# Isoleucine (entries 1 to 210 of 630)

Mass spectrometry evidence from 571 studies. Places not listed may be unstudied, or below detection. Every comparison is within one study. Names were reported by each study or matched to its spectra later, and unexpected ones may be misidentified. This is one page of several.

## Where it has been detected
* blood plasma (Homo sapiens) — 60 studies
* liver (Mus musculus) — 34 studies
* blood serum (Homo sapiens) — 32 studies
* blood serum (Mus musculus) — 30 studies
* blood plasma (Mus musculus) — 22 studies
* feces (Homo sapiens) — 14 studies
* urine (Homo sapiens) — 13 studies
* heart (Mus musculus) — 12 studies
* kidney (Mus musculus) — 10 studies
* infected red blood cells (Plasmodium falciparum with Homo sapiens) — 10 studies
* feces (Mus musculus) — 9 studies
* gastrocnemius muscle (Mus musculus) — 8 studies
* cecal contents (Mus musculus) — 8 studies
* cultured cells (Escherichia coli) — 7 studies
* K562 cells (Homo sapiens) — 7 studies
* liver (Rattus norvegicus) — 7 studies
* brain (Mus musculus) — 6 studies
* feces (microbial community with Homo sapiens) — 6 studies
* cerebrospinal fluid (Homo sapiens) — 5 studies
* liver (Homo sapiens) — 5 studies
* red blood cells (Homo sapiens) — 5 studies
* MDA-MB-231 cells (Homo sapiens) — 5 studies
* lung (Mus musculus) — 5 studies
* cerebrospinal fluid (Mus musculus) — 5 studies
* hippocampus (Mus musculus) — 5 studies
* blood plasma (Rattus norvegicus) — 5 studies
* blood (Homo sapiens) — 4 studies
* left ventricle (Homo sapiens) — 4 studies
* A549 cells (Homo sapiens) — 4 studies
* skeletal muscle (Mus musculus) — 4 studies
* whole body (Drosophila melanogaster) — 3 studies
* U2OS cells (Homo sapiens) — 3 studies
* MCF7 cells (Homo sapiens) — 3 studies
* HEK293T cells (Homo sapiens) — 3 studies
* leaf (Lactuca sativa) — 3 studies
* retina (Mus musculus) — 3 studies
* quadriceps muscle (Mus musculus) — 3 studies
* bone marrow-derived macrophages (Mus musculus) — 3 studies
* spleen (Mus musculus) — 3 studies
* cecum (Mus musculus) — 3 studies
* cortex (Mus musculus) — 3 studies
* hippocampus (Rattus norvegicus) — 3 studies
* blood serum (Rattus norvegicus) — 3 studies
* cultured cells (Saccharomyces cerevisiae) — 3 studies
* cultured cells (Streptococcus mutans) — 3 studies
* shoot (Arabidopsis thaliana) — 2 studies
* seedling (Arabidopsis thaliana) — 2 studies
* leaf (Arabidopsis thaliana) — 2 studies
* root (Arabidopsis thaliana) — 2 studies
* skeletal muscle (Bos taurus) — 2 studies
* L1 larva (Caenorhabditis elegans) — 2 studies
* duodenum (Canis lupus familiaris) — 2 studies
* ileum (Canis lupus familiaris) — 2 studies
* colon (Canis lupus familiaris) — 2 studies
* blood serum (Canis lupus familiaris) — 2 studies
* liver (Danio rerio) — 2 studies
* head (Drosophila melanogaster) — 2 studies
* cultured cells (Fusobacterium nucleatum) — 2 studies
* breast cancer cell lines (Homo sapiens) — 2 studies
* kidney cancer cell lines (Homo sapiens) — 2 studies
* liver cancer cell lines (Homo sapiens) — 2 studies
* prostate cancer cell lines (Homo sapiens) — 2 studies
* MDA-MB-468 cells (Homo sapiens) — 2 studies
* AML cell lines (Homo sapiens) — 2 studies
* saliva (Homo sapiens) — 2 studies
* vitreous humor (Homo sapiens) — 2 studies
* pluripotent stem cells (Homo sapiens) — 2 studies
* skeletal muscle (Homo sapiens) — 2 studies
* breast milk (Homo sapiens) — 2 studies
* PC-3 cells (Homo sapiens) — 2 studies
* CAR T cells (Homo sapiens) — 2 studies
* HT-1080 cells (Homo sapiens) — 2 studies
* xenograft tumor (Homo sapiens with Mus musculus) — 2 studies
* BT-474 cells (Homo sapiens) — 2 studies
* right ventricle (Homo sapiens) — 2 studies
* cerebellum (Homo sapiens) — 2 studies
* HEK293 cells (Homo sapiens) — 2 studies
* SEM cells (Homo sapiens) — 2 studies
* embryo (Hordeum vulgare) — 2 studies
* cecal contents (Mesocricetus auratus) — 2 studies
* bone marrow (Mus musculus) — 2 studies
* CD8+ T cells (Mus musculus) — 2 studies
* soleus muscle (Mus musculus) — 2 studies
* blood (Mus musculus) — 2 studies
* small intestine contents (Mus musculus) — 2 studies
* urine (Mus musculus) — 2 studies
* heart ventricle (Mus musculus) — 2 studies
* brown adipose tissue (Mus musculus) — 2 studies
* colon contents (Mus musculus) — 2 studies
* frontal cortex (Mus musculus) — 2 studies
* leaf (Oryza sativa) — 2 studies
* hypothalamus (Rattus norvegicus) — 2 studies
* heart (Rattus norvegicus) — 2 studies
* right ventricle (Rattus norvegicus) — 2 studies
* cultured cells (Staphylococcus aureus) — 2 studies
* kernel (Zea mays) — 2 studies
* leaf (Zea mays) — 2 studies
* cultured cells (Acinetobacter johnsonii) — 1 study
* cultured cells (Acinetobacter radioresistens) — 1 study
* eggs (Aedes albopictus) — 1 study
* edible part (Allium cepa) — 1 study
* edible part (Allium sativum) — 1 study
* mature leaf (Amaranthus caudatus) — 1 study
* root (Amaranthus caudatus) — 1 study
* young leaf (Amaranthus caudatus) — 1 study
* whole animal (Aphaenogaster picea) — 1 study
* whole body (Apis mellifera) — 1 study
* gut (Apis mellifera) — 1 study
* brain (Apis mellifera) — 1 study
* seedling shoots (Arabidopsis thaliana) — 1 study
* inflorescence (Arabidopsis thaliana) — 1 study
* cultured cells (Auxenochlorella protothecoides) — 1 study
* merozoites (Babesia divergens) — 1 study
* cultured cells (Beauveria bassiana) — 1 study
* edible part (Beta vulgaris) — 1 study
* blood serum (Bos indicus) — 1 study
* blood serum (Bos taurus) — 1 study
* blood plasma (Bos taurus) — 1 study
* uterine fluid (Bos taurus) — 1 study
* hypocotyl explant (Brassica napus) — 1 study
* root (Brassica napus with Plasmodiophora brassicae) — 1 study
* seedling (Brassica napus with Plasmodiophora brassicae) — 1 study
* whole animal (Caenorhabditis elegans) — 1 study
* cultured cells (Candida albicans) — 1 study
* rectum (Canis lupus familiaris) — 1 study
* MDCK cells (Canis lupus familiaris) — 1 study
* blood plasma (Canis lupus familiaris) — 1 study
* feces (Canis lupus familiaris) — 1 study
* milk (Capra hircus) — 1 study
* edible part (Capsicum annuum) — 1 study
* whole larvae (Centroptilum triangulifer) — 1 study
* protonema (Ceratodon purpureus) — 1 study
* cultured cells (Chlamydomonas reinhardtii) — 1 study
* root (Cynodon transvaalensis with Belonolaimus longicaudatus) — 1 study
* embryo (Danio rerio) — 1 study
* larva (Danio rerio) — 1 study
* brain (Danio rerio) — 1 study
* eye (Danio rerio) — 1 study
* fin (Danio rerio) — 1 study
* heart (Danio rerio) — 1 study
* intestine (Danio rerio) — 1 study
* muscle (Danio rerio) — 1 study
* blood serum (Danio rerio) — 1 study
* edible part (Daucus carota) — 1 study
* whole body (Drosophila pseudoobscura) — 1 study
* whole body (Drosophila sechellia) — 1 study
* whole body (Drosophila simulans) — 1 study
* larva (Duponchelia fovealis) — 1 study
* larva (Duponchelia fovealis with Beauveria bassiana) — 1 study
* cultured cells (Eggerthella lenta) — 1 study
* feces (Felis catus) — 1 study
* fruit (Fragaria x ananassa) — 1 study
* cultured cells (Haemophilus influenzae) — 1 study
* latex (Hevea brasiliensis) — 1 study
* autonomic ganglia cancer cell lines (Homo sapiens) — 1 study
* biliary tract cancer cell lines (Homo sapiens) — 1 study
* bone cancer cell lines (Homo sapiens) — 1 study
* central nervous system cancer cell lines (Homo sapiens) — 1 study
* endometrium cancer cell lines (Homo sapiens) — 1 study
* haematopoietic and lymphoid cancer cell lines (Homo sapiens) — 1 study
* large intestine cancer cell lines (Homo sapiens) — 1 study
* lung cancer cell lines (Homo sapiens) — 1 study
* esophagus cancer cell lines (Homo sapiens) — 1 study
* ovary cancer cell lines (Homo sapiens) — 1 study
* pancreas cancer cell lines (Homo sapiens) — 1 study
* pleura cancer cell lines (Homo sapiens) — 1 study
* salivary gland cancer cell lines (Homo sapiens) — 1 study
* skin cancer cell lines (Homo sapiens) — 1 study
* soft tissue cancer cell lines (Homo sapiens) — 1 study
* stomach cancer cell lines (Homo sapiens) — 1 study
* thyroid cancer cells (Homo sapiens) — 1 study
* upper aerodigestive tract cancer cell lines (Homo sapiens) — 1 study
* urinary tract cancer cells (Homo sapiens) — 1 study
* pancreas (Homo sapiens) — 1 study
* breast (Homo sapiens) — 1 study
* scalp (Homo sapiens) — 1 study
* glioblastoma stem cells (Homo sapiens) — 1 study
* armpit skin surface (Homo sapiens) — 1 study
* keratinocytes (Homo sapiens) — 1 study
* melanoma cells (Homo sapiens) — 1 study
* sputum (Homo sapiens) — 1 study
* pancreatic cyst fluid (Homo sapiens) — 1 study
* fibroblasts (Homo sapiens) — 1 study
* BeWo cells (Homo sapiens) — 1 study
* induced neurons (Homo sapiens) — 1 study
* prostate (Homo sapiens) — 1 study
* bone marrow plasma (Homo sapiens) — 1 study
* HT-29 cells (Homo sapiens) — 1 study
* HepG2 cells (Homo sapiens) — 1 study
* B-cell ALL cell lines (Homo sapiens) — 1 study
* B-cell lymphoma cell lines (Homo sapiens) — 1 study
* CML cell lines (Homo sapiens) — 1 study
* Ewing sarcoma cell lines (Homo sapiens) — 1 study
* T-cell ALL cell lines (Homo sapiens) — 1 study
* T-cell lymphoma cell lines (Homo sapiens) — 1 study
* bile duct cancer cell lines (Homo sapiens) — 1 study
* chondrosarcoma cell lines (Homo sapiens) — 1 study
* colorectal cancer cell lines (Homo sapiens) — 1 study
* endometrial cancer cell lines (Homo sapiens) — 1 study
* esophageal cancer cell lines (Homo sapiens) — 1 study
* giant cell tumor cells (Homo sapiens) — 1 study
* glioma cells (Homo sapiens) — 1 study
* other leukemia cell lines (Homo sapiens) — 1 study
* NSCLC cell lines (Homo sapiens) — 1 study
* small cell lung cancer cells (Homo sapiens) — 1 study
* Burkitt lymphoma cell lines (Homo sapiens) — 1 study
* diffuse large B-cell lymphoma cell lines (Homo sapiens) — 1 study
* Hodgkin lymphoma cell lines (Homo sapiens) — 1 study
* medulloblastoma cell lines (Homo sapiens) — 1 study
* melanoma cell lines (Homo sapiens) — 1 study